Sus scrofa SMC4 Structural maintenance of chromosomes protein [A0A4X1VG91]

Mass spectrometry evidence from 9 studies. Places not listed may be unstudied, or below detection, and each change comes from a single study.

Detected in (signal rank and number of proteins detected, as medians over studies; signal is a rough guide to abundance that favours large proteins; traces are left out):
granulosa cells — no. 490 of 3700 (2 studies, 120 to 860)
anterior pituitary cells — no. 780 of 6400 (1 study)
pancreatic ductal organoids — no. 2000 of 8300 (1 study)
peripheral blood mononuclear cells — no. 1500 of 2800 (1 study)
cecum — no. 1700 of 3500 (1 study)
pancreas — no. 2800 of 6000 (1 study)
liver — no. 2800 of 5600 (1 study)
proximal colon — no. 2300 of 3500 (1 study)
right atrium — no. 3000 of 5200 (1 study)